Protein composition of Holstein cattle milk

Whole milk from Holstein dairy cows was acetone-precipitated, digested with trypsin, and the peptides were labelled with isobaric tandem mass tags before fractionated LC-MS/MS. In the bovine database, beta-lactoglobulin is partly listed under the gene name PAEP.

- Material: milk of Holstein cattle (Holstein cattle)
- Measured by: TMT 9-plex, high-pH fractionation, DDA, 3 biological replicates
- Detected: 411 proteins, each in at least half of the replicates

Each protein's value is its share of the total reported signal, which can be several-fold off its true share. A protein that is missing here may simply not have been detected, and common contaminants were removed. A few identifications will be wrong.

Lactotransferrin (LTF): 6.7%; Albumin (ALB): 5.5%; Alpha-S2-casein (CSN1S2): 5.5%; Alpha-S1-casein (CSN1S1): 5.1%; Lipocln_cytosolic_FA-bd_dom domain-containing protein (PAEP): 4.4%; Complement C3 (C3): 3.2%; Beta-1 metal-binding globulin (TF): 2.5%; Major allergen beta-lactoglobulin (B5B0D4): 2.2%; Xanthine dehydrogenase/oxidase (XDH): 2.1%; Ig-like domain-containing protein (A0A3Q1M3L6): 1.7%; Polymeric immunoglobulin receptor (PIGR): 1.7%; Osteopontin (SPP1): 1.4%; Lactadherin (MFGE8): 1.4%; Alpha-lactalbumin (LALBA): 1.3%; Immunoglobulin light chain, lambda gene cluster (IGL@): 1.2%; Perilipin-2 (PLIN2): 1.2%; Butyrophilin subfamily 1 member A1 (BTN1A1): 1.1%; Kappa-casein (CSN3): 1.1%; Beta-casein (CSN2): 1%; Fibrinogen gamma-B chain (FGG): 0.97%; Cathelicidin-1 (CATHL1): 0.91%; Sodium-dependent phosphate transport protein 2B (SLC34A2): 0.85%; Ig mu chain C region (G5E513): 0.77%; Fatty acid synthase (FASN): 0.74%.
Ig-like domain-containing protein (G3MXB5): 0.7%; Haptoglobin (HP): 0.7%; IGK protein (IGK): 0.69%; Actin, cytoplasmic 1 (ACTB/ACTG1): 0.68%; Glycoprotein 2 (GP2): 0.66%; Fibrinogen beta chain (FGB): 0.65%; Fibrinogen alpha chain (FGA): 0.64%; Ig-like domain-containing protein (A0A3Q1N3I9): 0.64%; Alpha-1-acid glycoprotein (ORM1): 0.62%; Lactoperoxidase (LPO): 0.59%; Granulin (GRN): 0.58%; Protein S100-A8 (S100A8): 0.54%; Nucleobindin-1 (NUCB1): 0.53%; Glycosylation-dependent cell adhesion molecule 1 (GLYCAM1): 0.5%; H15 domain-containing protein (H1-4): 0.5%; Vitamin D-binding protein (GC): 0.5%; Peptidoglycan recognition protein 1 (PGLYRP1): 0.46%; Uncharacterized protein (LOC104975830): 0.46%; Apolipoprotein A-I (APOA1): 0.46%; Fatty acid-binding protein, heart (FABP3): 0.45%; Alpha-2-macroglobulin (A2M): 0.45%; Clusterin (CLU): 0.44%; Angiogenin-1 (ANG1): 0.43%; HHIP like 2 (HHIPL2): 0.42%.
Kininogen-1 (KNG1): 0.42%; Gelsolin (GSN): 0.42%; Lipoprotein lipase (LPL): 0.41%; Vimentin (VIM): 0.41%; Annexin A1 (ANXA1): 0.4%; Isocitrate dehydrogenase [NADP] cytoplasmic (IDH1): 0.4%; Fibroblast growth factor-binding protein 1 (FGFBP1): 0.4%; Lipocalin 2 (LCN2): 0.39%; Sulfhydryl oxidase (QSOX1): 0.39%; Broad substrate specificity ATP-binding cassette transporter ABCG2 (ABCG2): 0.39%; Histone H2B type 1-K (H2BC12/H2BC15): 0.37%; Zinc-alpha-2-glycoprotein (AZGP1): 0.35%; CD5 molecule like (CD5L): 0.34%; Heat shock cognate 71 kDa protein (HSPA8): 0.31%; Cathelicidin-2 (CATHL2): 0.31%; Hemopexin (HPX): 0.31%; Enterotoxin-binding glycoprotein PP20K (Q9TRB9): 0.31%; Inter-alpha-trypsin inhibitor heavy chain H4 (ITIH4): 0.31%; Cathelicidin-3 (CATHL3): 0.3%; Fructose-bisphosphate aldolase (ALDOA): 0.29%; Folate receptor alpha (FOLR1): 0.28%; Ribonuclease 4 (RNASE4): 0.28%; 14-3-3 protein zeta/delta (YWHAZ): 0.28%; RAB1A, member RAS oncogene family (RAB1A): 0.27%.
Serpin A3-7 (SERPINA3-7): 0.27%; Cysteine-rich secretory protein 2 (CRISP3): 0.27%; Ig-like domain-containing protein (LOC100847119): 0.26%; Cofilin-1 (CFL1): 0.26%; Plasminogen (PLG): 0.26%; Mucin-15 (MUC15): 0.26%; Fibronectin (FN1): 0.25%; NPC intracellular cholesterol transporter 2 (NPC2): 0.25%; Cathelicidin-6 (CATHL6): 0.25%; Myosin-1 (MYH1): 0.25%; Ceruloplasmin (CP): 0.24%; Transthyretin (TTR): 0.23%; Ezrin (EZR): 0.23%; Prothrombin (F2): 0.23%; Cathelicidin-5 (CATHL5): 0.23%; Cathelicidin-4 (CATHL4): 0.22%; Cysteine-rich secretory protein LCCL domain-containing 2 (CRISPLD2): 0.22%; Pyruvate kinase (PKM): 0.22%; Lymphocyte cytosolic protein 1 (L-plastin) (LCP1): 0.21%; Actin, alpha skeletal muscle (ACTA1/ACTC1/ACTA2/…): 0.21%; Complement factor B (CFB): 0.21%; Alpha-enolase (ENO1): 0.21%; Beta-1,4-galactosyltransferase 1 (B4GALT1): 0.21%; Platelet glycoprotein 4 (CD36): 0.2%.
Cellular repressor of E1A-stimulated genes 1 (CREG1): 0.2%; Ubiquitin-ribosomal protein eL40 fusion protein (UBA52/RPS27A/UBB/…): 0.2%; Complement component C7 (C7): 0.19%; Chitinase-3-like protein 1 (CHI3L1): 0.19%; Alpha-1-antiproteinase (SERPINA1): 0.19%; Alpha-2-HS-glycoprotein (AHSG): 0.19%; Serum amyloid A-3 protein (SAA3): 0.19%; Apolipoprotein E (APOE): 0.19%; Leukocyte elastase inhibitor (SERPINB1): 0.19%; CD9 antigen (CD9): 0.19%; Uncharacterized protein (GGT1): 0.18%; Myosin heavy chain 9 (MYH9): 0.18%; Annexin A2 (ANXA2): 0.18%; Nucleobindin 2 (NUCB2): 0.18%; Antithrombin-III (SERPINC1): 0.18%; Apolipoprotein A-IV (APOA4): 0.18%; Complement factor H (CFH): 0.17%; Monocyte differentiation antigen CD14 (CD14): 0.16%; Odorant-binding protein-like (MGC151921): 0.16%; Histone H3.2 (H3-3A/H3-5): 0.16%; Glyceraldehyde-3-phosphate dehydrogenase (GAPDH): 0.16%; STOM protein (STOM): 0.16%; Peptidyl-prolyl cis-trans isomerase A (PPIA): 0.16%; Annexin A5 (ANXA5): 0.16%.
Tubulin alpha-1C chain (TUBA1C/TUBA1D/TUBA3): 0.16%; Mucin-1 (MUC1): 0.15%; Endoplasmic reticulum chaperone BiP (HSPA5): 0.15%; C4b-binding protein alpha chain (C4BPA): 0.15%; Coronin-1A (CORO1A): 0.15%; Protein HP-25 homolog 2 (Q2KIU3): 0.14%; DnaJ homolog subfamily C member 3 (DNAJC3): 0.14%; Protein disulfide-isomerase (P4HB): 0.14%; Collagen type XIV alpha 1 chain (COL14A1): 0.13%; Cathepsin D (CTSD): 0.13%; 45 kDa calcium-binding protein (SDF4): 0.13%; Heat shock protein HSP 90-alpha (HSP90AA1): 0.13%; L-lactate dehydrogenase B chain (LDHB): 0.13%; Cell division control protein 42 homolog (CDC42): 0.13%; Tetranectin (CLEC3B): 0.13%; Ras-related C3 botulinum toxin substrate 1 (RAC1/RAC2): 0.13%; Complement component C9 (C9): 0.12%; Superoxide dismutase [Cu-Zn] (SOD1): 0.12%; 5'-nucleotidase (NT5E): 0.12%; Transaldolase (TALDO1): 0.12%; Lactotransferrin (Q8MII0): 0.12%; Calreticulin (CALR): 0.12%; Cystatin-C (CST3): 0.11%; Azurocidin 1 (AZU1): 0.11%.
Rab GDP dissociation inhibitor beta (GDI2): 0.11%; Immunoglobulin J chain (JCHAIN): 0.11%; Serpin A3-7 (SERPINA3-7): 0.11%; Cathelicidin-7 (CATHL7): 0.11%; Beta-2-microglobulin (B2M): 0.11%; Protein kinase C-binding protein NELL2 (NELL2): 0.11%; Complement factor I (CFI): 0.11%; Factor XIIa inhibitor (SERPING1): 0.11%; Alpha-1B-glycoprotein (A1BG): 0.11%; Ig-like domain-containing protein (A0A3Q1LSF0): 0.11%; Protein OS-9 (OS9): 0.11%; 6-phosphogluconate dehydrogenase, decarboxylating (PGD): 0.1%; Ras-related protein Rab-18 (RAB18): 0.1%; Triosephosphate isomerase (TPI1): 0.1%; Profilin-1 (PFN1): 0.1%; Alpha-2-antiplasmin (SERPINF2): 0.1%; Parathyroid hormone-related protein (PTHLH): 0.099%; Small COPII coat GTPase SAR1A (SAR1A): 0.095%; Alpha-actinin-4 (ACTN4): 0.094%; Peptidyl-prolyl cis-trans isomerase B (PPIB): 0.092%; Vesicle amine transport 1 (VAT1): 0.092%; Serpin A3-5 (SERPINA3-5/SERPINA3-3/SERPINA3-4/…): 0.092%; Myosin-7 (MYH7): 0.091%; Phosphoglycerate kinase 1 (PGK1): 0.09%.
Elongation factor 1-alpha 1 (EEF1A1): 0.09%; Ribonuclease pancreatic (RNASE1): 0.089%; Protein disulfide-isomerase A3 (PDIA3): 0.089%; Ectonucleotide pyrophosphatase/phosphodiesterase family member 3 (ENPP3): 0.089%; Protein AMBP (AMBP): 0.086%; Dehydrogenase/reductase (SDR family) member 1 (DHRS1): 0.085%; Histone H2A.V (H2AZ2/H2AZ1/H2AJ/…): 0.082%; Beta-2-glycoprotein 1 (APOH): 0.081%; Transforming protein RhoA (RHOA/RHOC): 0.081%; Protein S100-A9 (S100A9): 0.08%; 14-3-3 protein gamma (YWHAG): 0.08%; Synaptosomal-associated protein (SNAP23): 0.078%; Sodium/nucleoside cotransporter (SLC28A3): 0.077%; Adenylyl cyclase-associated protein 1 (CAP1): 0.077%; PCDHGA2 protein (PCDHGA2): 0.077%; Hemoglobin subunit beta (HBB): 0.077%; CD59 glycoprotein (CD59): 0.076%; Lipocln_cytosolic_FA-bd_dom domain-containing protein (LOC783399): 0.075%; Myosin light chain 1/3, skeletal muscle isoform (MYL1): 0.074%; Hemoglobin subunit alpha (HBA): 0.073%; Proteinase 3 (PRTN3): 0.073%; Inter-alpha-trypsin inhibitor heavy chain H2 (ITIH2): 0.073%; Inter-alpha-trypsin inhibitor heavy chain H1 (ITIH1): 0.072%; Ig-like domain-containing protein (A0A3Q1LPG0): 0.071%.
Solute carrier family 29 (Nucleoside transporters), member 1 (SLC29A1): 0.07%; Metalloproteinase inhibitor 3 (TIMP3): 0.069%; Protein HP-20 homolog (Q2KIT0): 0.069%; Heat shock protein beta-1 (HSPB1): 0.068%; Prostaglandin-H2 D-isomerase (PTGDS): 0.067%; Acetyl-CoA carboxylase 1 (ACACA): 0.067%; Tropomyosin alpha-1 chain (TPM1): 0.066%; Follistatin (FST): 0.066%; Thrombospondin-1 (THBS1): 0.066%; Secretoglobin family 1D member (SCGB1D): 0.066%; Cathepsin L2 (CTSV/CTSL): 0.065%; Cation-transporting ATPase (ATP13A4): 0.065%; TGOLN2 protein (TGOLN2): 0.065%; Ras-related protein Rab-7a (RAB7A): 0.064%; Ig-like domain-containing protein (A0A3Q1LJT1): 0.063%; KRAS proto-oncogene, GTPase (KRAS): 0.06%; Perilipin (PLIN3): 0.06%; SERPIN domain-containing protein (LOC784932): 0.06%; Nucleoside diphosphate kinase B (NME2/NME1-2/NME1-1): 0.059%; CIDE-N domain-containing protein (CIDEA): 0.058%; Tetraspanin (CD82): 0.057%; Acyl-CoA synthetase long chain family member 1 (ACSL1): 0.057%; Small monomeric GTPase (RALA): 0.056%; Guanine nucleotide-binding protein G(s) subunit alpha isoforms short (GNAS): 0.056%.
ECM1 protein (ECM1): 0.056%; C4a anaphylatoxin (C4A): 0.055%; Leucine-rich alpha-2-glycoprotein 1 (LRG1): 0.055%; Uncharacterized protein (TXNDC5): 0.055%; Serine protease 23 (PRSS23): 0.054%; Solute carrier family 39 member 8 (SLC39A8): 0.052%; Glucosidase II alpha subunit (GANAB): 0.05%; ADP-ribosylation factor 3 (ARF3/ARF2/ARF1): 0.05%; ATP synthase F(1) complex subunit alpha, mitochondrial (ATP5F1A): 0.049%; Guanine nucleotide-binding protein G(I)/G(S)/G(T) subunit beta-1 (GNB1): 0.049%; SCGB2A2 protein (SCGB2A2): 0.049%; Lysosomal alpha-mannosidase (MAN2B1): 0.049%; Ig heavy chain variable region (A0A6B9SBI8): 0.048%; Pigment epithelium-derived factor (SERPINF1): 0.048%; Sushi domain-containing protein (G3N0S9): 0.048%; Hypoxia up-regulated 1 (HYOU1): 0.047%; ADP-ribosylation factor 4 (ARF4): 0.047%; Cadherin-1 (CDH1): 0.047%; Elongation factor 2 (EEF2): 0.047%; Cathepsin Z (CTSZ): 0.047%; Serine protease HTRA1 (HTRA1): 0.046%; Phosphatidylethanolamine-binding protein 1 (PEBP1): 0.046%; AHNAK nucleoprotein (AHNAK): 0.045%; Mucin-16 (MUC16): 0.045%.
Methanethiol oxidase (SELENBP1): 0.045%; Histidine-rich glycoprotein (HRG): 0.044%; Myristoylated alanine-rich C-kinase substrate (MARCKS): 0.044%; 14-3-3 protein beta/alpha (YWHAB): 0.044%; Lipopolysaccharide-binding protein (LBP): 0.043%; Ig lamda chain variable region (A0A3Q1LWV8): 0.043%; Tubulin beta-5 chain (TUBB5/TUBB2B/TUBB4B): 0.043%; COL18A1 protein (COL18A1): 0.043%; Nucleotide exchange factor SIL1 (SIL1): 0.043%; Ig lamda chain variable region (A0A6B9SF49): 0.042%; Prosaposin (PSAP): 0.042%; Alpha-actinin-1 (ACTN1): 0.041%; Transforming growth factor beta-2 proprotein (TGFB2): 0.04%; Moesin (MSN): 0.04%; Ras-related protein Rab-6B (RAB6B): 0.039%; Cathepsin B (CTSB): 0.039%; Tryptophan--tRNA ligase, cytoplasmic (WARS1): 0.039%; Selenoprotein F (SELENOF): 0.039%; Uncharacterized protein (F1N160): 0.039%; Syndecan-2 (SDC2): 0.038%; Interleukin 17 receptor E like (IL17REL): 0.038%; Lipocln_cytosolic_FA-bd_dom domain-containing protein (LOC618559): 0.037%; J domain-containing protein (DNAJB9): 0.037%; Tyrosine-protein kinase (FGR): 0.037%.
Collagen alpha-1(XI) chain (COL11A1): 0.037%; Serpin family D member 1 (SERPIND1): 0.036%; Creatine kinase M-type (CKM): 0.036%; Brain acid soluble protein 1 (BASP1): 0.036%; LIM and SH3 domain protein 1 (LASP1): 0.035%; Tropomyosin alpha-3 chain (TPM3): 0.035%; Collagen alpha-1(I) chain (COL1A1): 0.035%; Angiogenin-2 (ANG2): 0.035%; CD177 molecule (CD177): 0.035%; Complement factor D (CFD): 0.034%; Thioredoxin (TXN): 0.034%; Metalloproteinase inhibitor 2 (TIMP2): 0.033%; Syntaxin binding protein 2 (STXBP2): 0.033%; Procollagen-proline 4-dioxygenase (P4HA2): 0.033%; Alkaline phosphatase, tissue-nonspecific isozyme (ALPL): 0.033%; Heterogeneous nuclear ribonucleoproteins A2/B1 (HNRNPA2B1): 0.033%; Cellular communication network factor 1 (CCN1): 0.032%; Prolyl 4-hydroxylase subunit alpha-1 (P4HA1): 0.032%; Matrix metalloproteinase-9 (MMP9): 0.032%; Solute carrier family 7 member 4 (SLC7A4): 0.032%; Ras-related protein Rab-11A (RAB11A/RAB11B): 0.032%; NADH-cytochrome b5 reductase 3 (CYB5R3): 0.032%; MD-2 protein (MD2): 0.032%; Uncharacterized protein (G3N342): 0.031%.
Transketolase (TKT): 0.031%; Collagen alpha-2(I) chain (COL1A2): 0.031%; RAB35, member RAS oncogene family (RAB35): 0.03%; TNF alpha induced protein 6 (TNFAIP6): 0.03%; Histone H4 (H4-16): 0.029%; Staphylococcal nuclease domain-containing protein 1 (SND1): 0.029%; MARCKS-related protein (MARCKSL1): 0.028%; Na(+)/H(+) exchange regulatory cofactor NHE-RF1 (NHERF1): 0.028%; Protein CutA (CUTA): 0.028%; Angiopoietin-related protein 4 (ANGPTL4): 0.027%; Ras-related protein Rap-1A (RAP1A/RAP1B): 0.027%; Ig lamda chain variable region (A0A6B9SED3): 0.026%; EH domain containing 4 (EHD4): 0.024%; Protein NDRG1 (NDRG1): 0.024%; Heat shock 70 kDa protein 1A (HSPA1A/HSPA1B): 0.024%; Allergen Bos d 2 (BDA20): 0.024%; Myosin regulatory light chain 2, ventricular/cardiac muscle isoform (MYL2): 0.024%; Vesicle transport protein (SFT2D2): 0.024%; Glucosidase 2 subunit beta (PRKCSH): 0.023%; Outer dense fiber of sperm tails 3B (ODF3B): 0.023%; Golgi apparatus protein 1 (GLG1): 0.023%; Complement component C6 (C6): 0.023%; PP1201 protein (TMBIM1): 0.022%; C1QTNF5 protein (C1QTNF5): 0.022%.
Hepatitis A virus cellular receptor 1 N-terminal domain containing protein (MGC137099): 0.022%; Rho GDP-dissociation inhibitor 2 (ARHGDIB): 0.022%; Guanine nucleotide-binding protein G(I)/G(S)/G(O) subunit gamma-12 (GNG12): 0.022%; Basigin (BSG): 0.022%; Translationally-controlled tumor protein (TPT1): 0.021%; Heme-binding protein 1 (HEBP1): 0.021%; Disintegrin and metalloproteinase domain-containing protein 10 (ADAM10): 0.02%; MHC class I antigen (BoLA): 0.02%; cGMP-dependent protein kinase (PRKG2): 0.02%; Primary amine oxidase, liver isozyme (AOC3): 0.02%; Protein disulfide isomerase family A member 6 (PDIA6): 0.02%; Synaptosomal-associated protein 29 (SNAP29): 0.02%; G protein subunit alpha q (GNAQ): 0.02%; PDZ domain-containing protein GIPC2 (GIPC2): 0.019%; Sodium/potassium-transporting ATPase subunit alpha-2 (ATP1A2/ATP1A1): 0.019%; Legumain (LGMN): 0.018%; Myosin regulatory light chain 2, skeletal muscle isoform (MYLPF): 0.018%; C-C motif chemokine (CCL28): 0.018%; Cathepsin S (CTSS): 0.018%; RAS related 2 (RRAS2): 0.018%; Laminin subunit gamma 1 (LAMC1): 0.017%; Uncharacterized protein (CRTAP): 0.017%; L-serine dehydratase/L-threonine deaminase (SDS): 0.017%; LOC787225 protein (LOC787225): 0.017%.
Calcineurin B homologous protein 1 (CHP1): 0.016%; Lanosterol synthase (LSS): 0.016%; Transcobalamin-2 (TCN2): 0.016%; Ciliary neurotrophic factor receptor (CNTFR): 0.016%; Ras-related protein Rab-5C (RAB5C/RAB5A): 0.016%; G protein-coupled receptor class C group 5 member B (GPRC5B): 0.016%; Transitional endoplasmic reticulum ATPase (VCP): 0.015%; Serine--tRNA ligase, cytoplasmic (SARS1): 0.015%; Myosin light chain 3 (MYL3): 0.015%; Fibulin-1 (FBLN1): 0.015%; Clathrin heavy chain 1 (CLTC): 0.015%; 14-3-3 protein epsilon (YWHAE): 0.015%; Coagulation factor IX (F9): 0.014%; WAP four-disulfide core domain 2 (WFDC2): 0.014%; Heparan sulfate proteoglycan 2 (HSPG2): 0.014%; Transforming growth factor beta receptor 3 (TGFBR3): 0.014%; MYH3 protein (MYH3): 0.013%; CD5 molecule like (LOC787904): 0.012%; Proteasome subunit beta type-1 (PSMB1): 0.012%; 14-3-3 protein theta (YWHAQ): 0.012%; GTP-binding protein Rheb (RHEB): 0.012%; Lipoprotein lipase (LIPG): 0.012%; Glycerol-3-phosphate acyltransferase 4 (GPAT4): 0.012%; Aldo-keto reductase family 1 member A1 (AKR1A1): 0.012%.
Heat shock protein HSP 90-beta (HSP90AB1): 0.011%; Cytoplasmic aconitate hydratase (ACO1): 0.011%; Transmembrane protein 263 (TMEM263): 0.011%; Guanine nucleotide-binding protein G(I)/G(S)/G(T) subunit beta-2 (GNB2): 0.01%; Myosin regulatory light chain 12B (MYL12B/MYL9): 0.01%; Synaptobrevin homolog YKT6 (YKT6): 0.01%; Myosin light polypeptide 6 (MYL6): 0.0099%; Sarcoplasmic/endoplasmic reticulum calcium ATPase 1 (ATP2A1): 0.0096%; Filaggrin (F1MJB5): 0.0094%; Filamin A (FLNA): 0.0094%; Oxidized low-density lipoprotein receptor 1 (OLR1): 0.0086%; Glucose-6-phosphate isomerase (GPI): 0.0085%; Parkinson disease protein 7 homolog (PARK7): 0.0084%; Endoplasmin (HSP90B1): 0.0083%; Lipocln_cytosolic_FA-bd_dom domain-containing protein (LOC101908350): 0.0082%; Nectin cell adhesion molecule 2 (NECTIN2): 0.0079%; Agrin (AGRN): 0.0079%; Mannan binding lectin serine peptidase 1 (MASP1): 0.0078%; Glycerol-3-phosphate dehydrogenase [NAD(+)], cytoplasmic (GPD1): 0.0077%; Histone H1.3 (H1-3): 0.0074%; Alpha-actinin-2 (ACTN2): 0.0072%; Cartilage acidic protein 1 (CRTAC1): 0.0072%; Protein KRI1 homolog (KRI1): 0.0071%; Signal recognition particle receptor subunit alpha (SRPRA): 0.0068%.
Na+/glucose cotransporter (SGLT1): 0.0067%; Pyridoxal kinase (PDXK): 0.0066%; GLI pathogenesis-related 2 (GLIPR2): 0.0064%; IST1 homolog (IST1): 0.0063%; Tyrosine-protein kinase (LYN): 0.0062%; Actin-related protein 2 (ACTR2): 0.0061%; Annexin A4 (ANXA4): 0.0061%; Cytosol aminopeptidase (LAP3): 0.006%; Rab GDP dissociation inhibitor alpha (GDI1): 0.0059%; TNF receptor superfamily member 21 (TNFRSF21): 0.0055%; Ras-related protein Rab-3A (RAB3A): 0.005%; Ribosome binding protein 1 (RRBP1): 0.0043%; Peroxiredoxin-1 (PRDX1): 0.0041%; Collectin-43 (CL43): 0.0039%; Target of myb1 like 1 membrane trafficking protein (TOM1L1): 0.0036%; Aconitate hydratase, mitochondrial (ACO2): 0.0036%; Small ribosomal subunit protein eS6 (RPS6): 0.0035%; Galactose mutarotase (GALM): 0.0035%; Membrane cofactor protein (CD46): 0.0028%; ATP-dependent 6-phosphofructokinase, liver type (PFKL): 0.0025%; Solute carrier family 38 member 10 (SLC38A10): 0.0024%; Monocarboxylate transporter 1 (SLC16A1): 0.0016%; Dynein cytoplasmic 1 heavy chain 1 (DYNC1H1): 0.0015%; Protein GOLM2 (GOLM2): 0.0011%.
Dolichyl-diphosphooligosaccharide--protein glycosyltransferase subunit 1 (RPN1): 0.001%; Propionate--CoA ligase (ACSS2): 0.00095%; NID1 protein (NID1): 0.00044%.

Besides caseins, the list carries many whey and milk-fat-globule membrane proteins, including xanthine dehydrogenase, butyrophilin, lactadherin and perilipin-2. Lactoferrin, complement C3, fibrinogens, haptoglobin, S100-A8 and cathelicidin are prominent, pointing to a sizeable contribution from blood plasma and innate-immune proteins. Caseins rank lower than their known dominance in cow milk, which likely reflects how readily their peptides are detected rather than their true amounts.